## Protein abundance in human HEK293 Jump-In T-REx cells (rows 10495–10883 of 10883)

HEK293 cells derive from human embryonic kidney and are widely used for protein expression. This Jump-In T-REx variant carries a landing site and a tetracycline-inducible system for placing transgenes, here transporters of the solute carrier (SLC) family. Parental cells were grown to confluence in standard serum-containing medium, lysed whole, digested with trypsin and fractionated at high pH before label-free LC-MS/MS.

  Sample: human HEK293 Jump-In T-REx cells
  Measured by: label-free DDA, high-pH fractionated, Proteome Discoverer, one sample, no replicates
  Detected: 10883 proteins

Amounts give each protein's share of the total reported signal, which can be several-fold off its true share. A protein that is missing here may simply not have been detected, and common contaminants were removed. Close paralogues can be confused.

Rank	Gene	Description	Abundance (ppm)
10495	GINM1	Glycoprotein integral membrane protein 1	0.14
10496	LEPROT	Leptin receptor gene-related protein	0.14
10497	CBX7	Chromobox protein homolog 7	0.13
10498	TMEM127	Transmembrane protein 127	0.13
10499	SLC37A1	Glucose-6-phosphate exchanger SLC37A1	0.13
10500	LRP3	Low-density lipoprotein receptor-related protein 3	0.13
10501	MFAP2	Microfibrillar-associated protein 2	0.13
10502	SLC44A3	Choline transporter-like protein 3	0.13
10503	ZNF502	Zinc finger protein 502	0.13
10504	VWA2	von Willebrand factor A domain-containing protein 2	0.13
10505	ZNF296	Zinc finger protein 296	0.13
10506	TOX	Thymocyte selection-associated high mobility group box protein TOX	0.13
10507	FAM131B	Protein FAM131B	0.13
10508	SOCS2	Suppressor of cytokine signaling 2	0.13
10509	RARB	Retinoic acid receptor beta	0.13
10510	COL13A1	Collagen alpha-1(XIII) chain	0.13
10511	S1PR3	Sphingosine 1-phosphate receptor 3	0.13
10512	CCSER1	Serine-rich coiled-coil domain-containing protein 1	0.13
10513	C1QTNF2	Complement C1q tumor necrosis factor-related protein 2	0.13
10514	NR1D1	Nuclear receptor subfamily 1 group D member 1	0.13
10515	ZSCAN30	Zinc finger and SCAN domain-containing protein 30	0.13
10516	CD180	CD180 antigen	0.13
10517	AMDHD1	Probable imidazolonepropionase	0.13
10518	ZNF587	Zinc finger protein 587	0.13
10519	EML5	Echinoderm microtubule-associated protein-like 5	0.13
10520	SNAI2	Zinc finger protein SNAI2	0.13
10521	PHTF1	Protein PHTF1	0.13
10522	CCDC142	Coiled-coil domain-containing protein 142	0.13
10523	CALB1	Calbindin	0.13
10524	APCDD1	Protein APCDD1	0.13
10525	FTCD	Formimidoyltransferase-cyclodeaminase	0.13
10526	SAGE1	Sarcoma antigen 1	0.13
10527	ST8SIA4	CMP-N-acetylneuraminate-poly-alpha-2,8-sialyltransferase	0.13
10528	LY6D	Lymphocyte antigen 6D	0.13
10529	TMPRSS4	Transmembrane protease serine 4	0.12
10530	ZNF345	Zinc finger protein 345	0.12
10531	ZNF202	Zinc finger protein 202	0.12
10532	CCT6B	T-complex protein 1 subunit zeta-2	0.12
10533	CFTR	Cystic fibrosis transmembrane conductance regulator	0.12
10534	ZNF750	Zinc finger protein 750	0.12
10535	BSCL2	Seipin	0.12
10536	TNFSF9	Tumor necrosis factor ligand superfamily member 9	0.12
10537	ZNF273	Zinc finger protein 273	0.12
10538	CNTNAP3	Contactin-associated protein-like 3	0.12
10539	BMP4	Bone morphogenetic protein 4	0.12
10540	FOXN3	Forkhead box protein N3	0.12
10541	CIDEB	Lipid transferase CIDEB	0.12
10542	DMGDH	Dimethylglycine dehydrogenase, mitochondrial	0.12
10543	RAB3C	Ras-related protein Rab-3C	0.12
10544	RCBTB2	RCC1 and BTB domain-containing protein 2	0.12
10545	JRK	Jerky protein homolog	0.12
10546	CHRNA5	Neuronal acetylcholine receptor subunit alpha-5	0.12
10547	SLC25A26	Mitochondrial S-adenosylmethionine carrier protein	0.12
10548	MSANTD3	Myb/SANT-like DNA-binding domain-containing protein 3	0.12
10549	RGL1	Ral guanine nucleotide dissociation stimulator-like 1	0.12
10550	AMIGO1	Amphoterin-induced protein 1	0.12
10551	FAM50B	Protein FAM50B	0.12
10552	F10	Coagulation factor X	0.12
10553	LTBR	Tumor necrosis factor receptor superfamily member 3	0.12
10554	FOXD2	Forkhead box protein D2	0.12
10555	ALPK3	Alpha-protein kinase 3	0.12
10556	TMEM164	Transmembrane protein 164	0.12
10557	NFE2L3	Nuclear factor erythroid 2-related factor 3	0.12
10558	RSPH1	Radial spoke head 1 homolog	0.12
10559	CREB3L4	Cyclic AMP-responsive element-binding protein 3-like protein 4	0.11
10560	SPSB3	SPRY domain-containing SOCS box protein 3	0.11
10561	MYH13	Myosin-13	0.11
10562	ZNF597	Zinc finger protein 597	0.11
10563	FBXL7	F-box/LRR-repeat protein 7	0.11
10564	RNF19A	E3 ubiquitin-protein ligase RNF19A	0.11
10565	GBA3	Cytosolic beta-glucosidase	0.11
10566	GLB1L	Beta-galactosidase-1-like protein	0.11
10567	VMAC	Vimentin-type intermediate filament-associated coiled-coil protein	0.11
10568	DACT1	Dapper homolog 1	0.11
10569	CD22	B-cell receptor CD22	0.11
10570	ALDH3B1	Aldehyde dehydrogenase family 3 member B1	0.11
10571	GCNT2	N-acetyllactosaminide beta-1,6-N-acetylglucosaminyl-transferase	0.11
10572	PCOLCE2	Procollagen C-endopeptidase enhancer 2	0.11
10573	ZXDB	Zinc finger X-linked protein ZXDB	0.11
10574	OLFM2	Noelin-2	0.11
10575	ULBP1	UL16-binding protein 1	0.11
10576	VIPR1	Vasoactive intestinal polypeptide receptor 1	0.11
10577	C19orf12	Protein C19orf12	0.11
10578	TMEM98	Transmembrane protein 98	0.11
10579	AKIP1	A-kinase-interacting protein 1	0.11
10580	LCK	Tyrosine-protein kinase Lck	0.11
10581	SAT1	Diamine acetyltransferase 1	0.11
10582	FAM110C	Protein FAM110C	0.11
10583	ZNF443	Zinc finger protein 443	0.11
10584	SLX1A	Structure-specific endonuclease subunit SLX1	0.11
10585	APBA1	Amyloid-beta A4 precursor protein-binding family A member 1	0.11
10586	HOXC10	Homeobox protein Hox-C10	0.11
10587	CSRNP2	Cysteine/serine-rich nuclear protein 2	0.11
10588	CEP15	Centrosomal protein 15	0.11
10589	ZNF431	Zinc finger protein 431	0.1
10590	IRAK3	Interleukin-1 receptor-associated kinase 3	0.1
10591	SNCAIP	Synphilin-1	0.1
10592	CCNF	Cyclin-F	0.1
10593	SEMA4G	Semaphorin-4G	0.1
10594	NAPEPLD	N-acyl-phosphatidylethanolamine-hydrolyzing phospholipase D	0.1
10595	FBXL2	F-box/LRR-repeat protein 2	0.1
10596	FBXW7	F-box/WD repeat-containing protein 7	0.1
10597	TRIM15	E3 ubiquitin-protein ligase TRIM15	0.1
10598	ZMYM5	Zinc finger MYM-type protein 5	0.1
10599	ZNF417	Zinc finger protein 417	0.1
10600	SELENOM	Selenoprotein M	0.1
10601	AJM1	Apical junction component 1 homolog	0.1
10602	EPN3	Epsin-3	0.1
10603	TMEM184B	Transmembrane protein 184B	0.1
10604	IRX5	Iroquois-class homeodomain protein IRX-5	0.1
10605	CDC42EP5	Cdc42 effector protein 5	0.1
10606	BMERB1	bMERB domain-containing protein 1	0.099
10607	PXMP2	Peroxisomal membrane protein 2	0.099
10608	LDLRAD3	Low-density lipoprotein receptor class A domain-containing protein 3	0.099
10609	AFF2	AF4/FMR2 family member 2	0.099
10610	MPP3	MAGUK p55 subfamily member 3	0.098
10611	DUSP1	Dual specificity protein phosphatase 1	0.098
10612	HSD3B1	3 beta-hydroxysteroid dehydrogenase/Delta 5-->4-isomerase type 1	0.097
10613	PLA2G2A	Phospholipase A2, membrane associated	0.097
10614	TSPAN18	Tetraspanin-18	0.097
10615	ZNF37A	Zinc finger protein 37A	0.097
10616	ADAMTS7	A disintegrin and metalloproteinase with thrombospondin motifs 7	0.097
10617	MFSD3	Major facilitator superfamily domain-containing protein 3	0.097
10618	STAC	SH3 and cysteine-rich domain-containing protein	0.097
10619	SLC16A7	Monocarboxylate transporter 2	0.096
10620	KLK11	Kallikrein-11	0.096
10621	SNCG	Gamma-synuclein	0.096
10622	SPATA7	Spermatogenesis-associated protein 7	0.096
10623	NPAS2	Neuronal PAS domain-containing protein 2	0.096
10624	ZNF419	Zinc finger protein 419	0.096
10625	TSPYL5	Testis-specific Y-encoded-like protein 5	0.096
10626	THSD1	Thrombospondin type-1 domain-containing protein 1	0.096
10627	ACP3	Prostatic acid phosphatase	0.096
10628	IFFO2	Intermediate filament family orphan 2	0.096
10629	ZNF611	Zinc finger protein 611	0.095
10630	LMLN	Leishmanolysin-like peptidase	0.095
10631	EGF	Pro-epidermal growth factor	0.095
10632	PCDH9	Protocadherin-9	0.094
10633	THAP1	THAP domain-containing protein 1	0.094
10634	TTBK2	Tau-tubulin kinase 2	0.094
10635	ZNF221	Zinc finger protein 221	0.093
10636	ZNF169	Zinc finger protein 169	0.093
10637	DHX58	ATP-dependent RNA helicase DHX58	0.093
10638	LIPG	Endothelial lipase	0.092
10639	NCKAP5	Nck-associated protein 5	0.092
10640	SLC2A12	Solute carrier family 2, facilitated glucose transporter member 12	0.091
10641	CYTH4	Cytohesin-4	0.091
10642	KRBA1	Protein KRBA1	0.091
10643	ZNF69	Zinc finger protein 69	0.091
10644	ZNF510	Zinc finger protein 510	0.091
10645	PCDHGB2	Protocadherin gamma-B2	0.091
10646	HILPDA	Hypoxia-inducible lipid droplet-associated protein	0.091
10647	TDRD15	Tudor domain-containing protein 15	0.09
10648	CARD9	Caspase recruitment domain-containing protein 9	0.09
10649	ITPRIPL1	Inositol 1,4,5-trisphosphate receptor-interacting protein-like 1	0.09
10650	CDH13	Cadherin-13	0.09
10651	ZNF251	Zinc finger protein 251	0.09
10652	RGS1	Regulator of G-protein signaling 1	0.09
10653	SYNE4	Nesprin-4	0.09
10654	NCF2	Neutrophil cytosol factor 2	0.089
10655	CEP70	Centrosomal protein of 70 kDa	0.089
10656	SLC35C1	GDP-fucose transporter 1	0.089
10657	ST7L	Suppressor of tumorigenicity 7 protein-like	0.088
10658	ZNF714	Zinc finger protein 714	0.088
10659	RUBCNL	Protein associated with UVRAG as autophagy enhancer	0.088
10660	IER5L	Immediate early response gene 5-like protein	0.087
10661	NPR1	Atrial natriuretic peptide receptor 1	0.087
10662	KIF26B	Kinesin-like protein KIF26B	0.087
10663	NR1D2	Nuclear receptor subfamily 1 group D member 2	0.086
10664	ZNF554	Zinc finger protein 554	0.085
10665	IL4R	Interleukin-4 receptor subunit alpha	0.085
10666	GSDMB	Gasdermin-B	0.084
10667	ACE2	Angiotensin-converting enzyme 2	0.084
10668	LRATD1	Protein LRATD1	0.084
10669	HCN4	Potassium/sodium hyperpolarization-activated cyclic nucleotide-gated channel 4	0.083
10670	TRAM2	Translocating chain-associated membrane protein 2	0.083
10671	TMEM35A	Novel acetylcholine receptor chaperone	0.083
10672	EN1	Homeobox protein engrailed-1	0.082
10673	IL32	Interleukin-32	0.082
10674	NUAK2	NUAK family SNF1-like kinase 2	0.082
10675	ANAPC13	Anaphase-promoting complex subunit 13	0.082
10676	THRB	Thyroid hormone receptor beta	0.082
10677	ARSJ	Arylsulfatase J	0.081
10678	MZF1	Myeloid zinc finger 1	0.081
10679	MTUS2	Microtubule-associated tumor suppressor candidate 2	0.081
10680	SLC35E2B	Solute carrier family 35 member E2B	0.081
10681	AVPI1	Arginine vasopressin-induced protein 1	0.081
10682	RNF144B	E3 ubiquitin-protein ligase RNF144B	0.081
10683	TESK1	Dual specificity testis-specific protein kinase 1	0.08
10684	SLC26A1	Sulfate anion transporter 1	0.08
10685	TMEM134	Transmembrane protein 134	0.08
10686	ZNF586	Zinc finger protein 586	0.079
10687	ESRRB	Steroid hormone receptor ERR2	0.078
10688	ALDH8A1	2-aminomuconic semialdehyde dehydrogenase	0.078
10689	L1TD1	LINE-1 type transposase domain-containing protein 1	0.078
10690	ZNF394	Zinc finger protein 394	0.077
10691	ZDHHC4	Palmitoyltransferase ZDHHC4	0.077
10692	ZNF141	Zinc finger protein 141	0.077
10693	ENPP2	Autotaxin	0.077
10694	C8orf58	Uncharacterized protein C8orf58	0.076
10695	ARG1	Arginase-1	0.075
10696	FAM78A	Protein FAM78A	0.075
10697	EFNA1	Ephrin-A1	0.075
10698	AOC1	Diamine oxidase [copper-containing]	0.074
10699	PSD4	PH and SEC7 domain-containing protein 4	0.074
10700	TBRG1	Transforming growth factor beta regulator 1	0.074
10701	XDH	Xanthine dehydrogenase/oxidase	0.074
10702	NPPB	Natriuretic peptides B	0.073
10703	ZC3H12C	Probable ribonuclease ZC3H12C	0.073
10704	PADI1	Protein-arginine deiminase type-1	0.072
10705	MCTP1	Multiple C2 and transmembrane domain-containing protein 1	0.072
10706	C6orf136	Uncharacterized protein C6orf136	0.071
10707	ZNF175	Zinc finger protein 175	0.071
10708	IER2	Immediate early response gene 2 protein	0.071
10709	ZNF888	Zinc finger protein 888	0.071
10710	MUC12	Mucin-12	0.07
10711	KMT5C	Histone-lysine N-methyltransferase KMT5C	0.069
10712	BCL2A1	Bcl-2-related protein A1	0.069
10713	CT55	Cancer/testis antigen 55	0.069
10714	TNFRSF11B	Tumor necrosis factor receptor superfamily member 11B	0.069
10715	DSEL	Dermatan-sulfate epimerase-like protein	0.069
10716	WNT7B	Protein Wnt-7b	0.068
10717	ZNF25	Zinc finger protein 25	0.068
10718	PIP5K1B	Phosphatidylinositol 4-phosphate 5-kinase type-1 beta	0.067
10719	NEK8	Serine/threonine-protein kinase Nek8	0.067
10720	GRAMD1B	Protein Aster-B	0.066
10721	NLGN1	Neuroligin-1	0.066
10722	ZNF74	Zinc finger protein 74	0.065
10723	SPIN3	Spindlin-3	0.065
10724	ZBTB26	Zinc finger and BTB domain-containing protein 26	0.065
10725	STARD9	StAR-related lipid transfer protein 9	0.064
10726	HES6	Transcription cofactor HES-6	0.064
10727	JAZF1	Juxtaposed with another zinc finger protein 1	0.064
10728	LEPROTL1	Leptin receptor overlapping transcript-like 1	0.064
10729	PDE8B	High affinity cAMP-specific and IBMX-insensitive 3',5'-cyclic phosphodiesterase 8B	0.063
10730	ZNF285	Zinc finger protein 285	0.063
10731	ADIPOR2	Adiponectin receptor protein 2	0.063
10732	PLEKHG5	Pleckstrin homology domain-containing family G member 5	0.063
10733	CREB3	Cyclic AMP-responsive element-binding protein 3	0.063
10734	RNLS	Renalase	0.062
10735	SULT1B1	Sulfotransferase 1B1	0.061
10736	GPR176	G-protein coupled receptor 176	0.061
10737	STOX1	Storkhead-box protein 1	0.061
10738	RALGDS	Ral guanine nucleotide dissociation stimulator	0.061
10739	CYP19A1	Aromatase	0.061
10740	CALHM5	Calcium homeostasis modulator protein 5	0.06
10741	CDYL2	Chromodomain Y-like protein 2	0.06
10742	SDR42E1	Short-chain dehydrogenase/reductase family 42E member 1	0.059
10743	ZNF134	Zinc finger protein 134	0.059
10744	SYT14	Synaptotagmin-14	0.059
10745	ZNF571	Zinc finger protein 571	0.059
10746	ZFAT	Zinc finger protein ZFAT	0.059
10747	SPOCK2	Testican-2	0.059
10748	EML6	Echinoderm microtubule-associated protein-like 6	0.058
10749	IYD	Iodotyrosine deiodinase 1	0.057
10750	GAL	Galanin peptides	0.057
10751	NEFH	Neurofilament heavy polypeptide	0.056
10752	AGXT2	Alanine--glyoxylate aminotransferase 2, mitochondrial	0.056
10753	SLC46A3	Lysosomal proton-coupled steroid conjugate and bile acid symporter SLC46A3	0.056
10754	ZFP3	Zinc finger protein 3 homolog	0.056
10755	IL1B	Interleukin-1 beta	0.056
10756	TMCC2	Transmembrane and coiled-coil domains protein 2	0.056
10757	GPR157	G-protein coupled receptor 157	0.056
10758	HRH1	Histamine H1 receptor	0.055
10759	PXMP4	Peroxisomal membrane protein 4	0.055
10760	OGN	Mimecan	0.055
10761	HPN	Serine protease hepsin	0.055
10762	ZSWIM6	Zinc finger SWIM domain-containing protein 6	0.054
10763	ZNF155	Zinc finger protein 155	0.054
10764	SPATA31E1	Spermatogenesis-associated protein 31E1	0.054
10765	PCDHB2	Protocadherin beta-2	0.054
10766	EXTL1	Exostosin-like 1	0.054
10767	OLFML2A	Olfactomedin-like protein 2A	0.053
10768	ANKRD35	Ankyrin repeat domain-containing protein 35	0.053
10769	FANCC	Fanconi anemia group C protein	0.053
10770	TMPRSS3	Transmembrane protease serine 3	0.053
10771	TENT5A	Terminal nucleotidyltransferase 5A	0.053
10772	LAMA2	Laminin subunit alpha-2	0.053
10773	ZNF573	Zinc finger protein 573	0.052
10774	GALNT13	Polypeptide N-acetylgalactosaminyltransferase 13	0.051
10775	SPDEF	SAM pointed domain-containing Ets transcription factor	0.051
10776	ALPK2	Alpha-protein kinase 2	0.051
10777	PRADC1	Protease-associated domain-containing protein 1	0.051
10778	SLC2A10	Solute carrier family 2, facilitated glucose transporter member 10	0.05
10779	ZSWIM7	Zinc finger SWIM domain-containing protein 7	0.049
10780	HEMK1	MTRF1L release factor glutamine methyltransferase	0.049
10781	CCDC69	Coiled-coil domain-containing protein 69	0.049
10782	TMEM30B	Cell cycle control protein 50B	0.049
10783	TGIF1	Homeobox protein TGIF1	0.049
10784	XYLT1	Xylosyltransferase 1	0.048
10785	ZBTB49	Zinc finger and BTB domain-containing protein 49	0.048
10786	STX19	Syntaxin-19	0.048
10787	ZNF2	Zinc finger protein 2	0.048
10788	SVEP1	Sushi, von Willebrand factor type A, EGF and pentraxin domain-containing protein 1	0.047
10789	MEGF10	Multiple epidermal growth factor-like domains protein 10	0.047
10790	NEK11	Serine/threonine-protein kinase Nek11	0.046
10791	LINC03040	Uncharacterized protein LINC03040	0.046
10792	ZNF484	Zinc finger protein 484	0.046
10793	GSDMA	Gasdermin-A	0.046
10794	TESMIN	Tesmin	0.046
10795	CRYBB1	Beta-crystallin B1	0.045
10796	H2AX	Histone H2AX	0.045
10797	ZFP41	Zinc finger protein 41 homolog	0.044
10798	RTL10	Protein Bop	0.043
10799	RAB26	Ras-related protein Rab-26	0.043
10800	ZKSCAN2	Zinc finger protein with KRAB and SCAN domains 2	0.043
10801	MYO7A	Unconventional myosin-VIIa	0.043
10802	ZNF660	Zinc finger protein 660	0.042
10803	ADAMTSL4	ADAMTS-like protein 4	0.042
10804	NEB	Nebulin	0.042
10805	ZNF81	Zinc finger protein 81	0.041
10806	CCDC107	Coiled-coil domain-containing protein 107	0.04
10807	TNFRSF14	Tumor necrosis factor receptor superfamily member 14	0.04
10808	KIAA1586	E3 SUMO-protein ligase KIAA1586	0.04
10809	ASAH2	Neutral ceramidase	0.039
10810	MAP3K9	Mitogen-activated protein kinase kinase kinase 9	0.039
10811	METTL22	Methyltransferase-like protein 22	0.039
10812	DDN	Dendrin	0.039
10813	RXRG	Retinoic acid receptor RXR-gamma	0.038
10814	PLAAT4	Phospholipase A and acyltransferase 4	0.038
10815	CCDC68	Coiled-coil domain-containing protein 68	0.038
10816	B3GALNT1	UDP-GalNAc:beta-1,3-N-acetylgalactosaminyltransferase 1	0.037
10817	DNAJC24	DnaJ homolog subfamily C member 24	0.037
10818	TNNC1	Troponin C, slow skeletal and cardiac muscles	0.037
10819	ZNF200	Zinc finger protein 200	0.037
10820	SPON2	Spondin-2	0.036
10821	KIF21B	Kinesin-like protein KIF21B	0.036
10822	RFNG	Beta-1,3-N-acetylglucosaminyltransferase radical fringe	0.036
10823	C18orf32	UPF0729 protein C18orf32	0.035
10824	KCNG1	Voltage-gated potassium channel regulatory subunit KCNG1	0.035
10825	RAPGEF3	Rap guanine nucleotide exchange factor 3	0.035
10826	MAGEC2	Melanoma-associated antigen C2	0.034
10827	TNFRSF19	Tumor necrosis factor receptor superfamily member 19	0.034
10828	ARID5A	AT-rich interactive domain-containing protein 5A	0.034
10829	SMPD3	Sphingomyelin phosphodiesterase 3	0.033
10830	FAM89B	Leucine repeat adapter protein 25	0.033
10831	PRPH	Peripherin	0.032
10832	ZNF506	Zinc finger protein 506	0.032
10833	HPD	4-hydroxyphenylpyruvate dioxygenase	0.032
10834	RALYL	RNA-binding Raly-like protein	0.031
10835	DBP	D site-binding protein	0.031
10836	THRA	Thyroid hormone receptor alpha	0.031
10837	CEBPD	CCAAT/enhancer-binding protein delta	0.031
10838	DCX	Neuronal migration protein doublecortin	0.031
10839	S1PR5	Sphingosine 1-phosphate receptor 5	0.03
10840	ZSCAN16	Zinc finger and SCAN domain-containing protein 16	0.03
10841	ICAM2	Intercellular adhesion molecule 2	0.029
10842	ZNF34	Zinc finger protein 34	0.029
10843	SERPINA6	Corticosteroid-binding globulin	0.029
10844	NTN4	Netrin-4	0.029
10845	PRDM11	PR domain-containing protein 11	0.029
10846	FOXQ1	Forkhead box protein Q1	0.029
10847	IL22RA1	Interleukin-22 receptor subunit alpha-1	0.027
10848	ABCA7	Phospholipid-transporting ATPase ABCA7	0.027
10849	RNF43	E3 ubiquitin-protein ligase RNF43	0.027
10850	RASSF6	Ras association domain-containing protein 6	0.026
10851	ZNF548	Zinc finger protein 548	0.024
10852	LURAP1L	Leucine rich adaptor protein 1-like	0.024
10853	ZNF219	Zinc finger protein 219	0.024
10854	DDIT3	DNA damage-inducible transcript 3 protein	0.024
10855	CRISPLD2	Cysteine-rich secretory protein LCCL domain-containing 2	0.024
10856	CCR6	C-C chemokine receptor type 6	0.023
10857	RASD1	Dexamethasone-induced Ras-related protein 1	0.022
10858	TCIM	Transcriptional and immune response regulator	0.022
10859	SALL4	Sal-like protein 4	0.02
10860	SCN2A	Sodium channel protein type 2 subunit alpha	0.018
10861	ERMAP	Erythroid membrane-associated protein	0.018
10862	ZNF75A	Zinc finger protein 75A	0.018
10863	MAGEH1	Melanoma-associated antigen H1	0.018
10864	PLEKHG6	Pleckstrin homology domain-containing family G member 6	0.017
10865	PRKX	cAMP-dependent protein kinase catalytic subunit PRKX	0.016
10866	VEGFC	Vascular endothelial growth factor C	0.016
10867	PKNOX2	Homeobox protein PKNOX2	0.016
10868	SIM1	Single-minded homolog 1	0.015
10869	CHST6	Carbohydrate sulfotransferase 6	0.015
10870	HBEGF	Proheparin-binding EGF-like growth factor	0.014
10871	IGFN1	Immunoglobulin-like and fibronectin type III domain-containing protein 1	0.013
10872	GLIS3	Zinc finger protein GLIS3	0.012
10873	ZNF572	Zinc finger protein 572	0.011
10874	CCNI	Cyclin-I	0.011
10875	SERPINI1	Neuroserpin	0.011
10876	NETO2	Neuropilin and tolloid-like protein 2	0.01
10877	NHLRC1	E3 ubiquitin-protein ligase NHLRC1	0.01
10878	ATP4A	Potassium-transporting ATPase alpha chain 1	0.01
10879	GNA14	Guanine nucleotide-binding protein subunit alpha-14	0.01
10880	TTC23	Tetratricopeptide repeat protein 23	0.01
10881	DDX19B	ATP-dependent RNA helicase DDX19B	0.0095
10882	TMTC1	Protein O-mannosyl-transferase TMTC1	0.0074
10883	DBF4B	Protein DBF4 homolog B	0.0062